**C2CD5 C2 calcium dependent domain containing 5 in Gallus gallus**

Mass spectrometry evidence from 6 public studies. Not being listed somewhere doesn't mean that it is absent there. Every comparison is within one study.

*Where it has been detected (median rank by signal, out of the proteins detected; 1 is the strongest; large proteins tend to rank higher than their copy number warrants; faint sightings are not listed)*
  DT40 cells — rank 2700 of 6100 (1 study)
  midbrain — rank 2800 of 5800 (1 study)
  bursa of Fabricius (Gallus gallus with Reticuloendotheliosis virus) — rank 2800 of 5600 (1 study)
  brain — rank 3600 of 6300 (1 study)

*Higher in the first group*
  day 6 vs day 1 of chondrogenic culture, in chondrogenic micromass cultures from chicken embryonic limb bud chondroprogenitor cells: 1.7x (n=3)

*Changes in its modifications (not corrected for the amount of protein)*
  S796+S799 phosphorylation (A0A3Q2UK14): 4 h incubation at 37.8 °C vs diapause, in chicken embryos (blastoderm): 1.3x lower (n=3)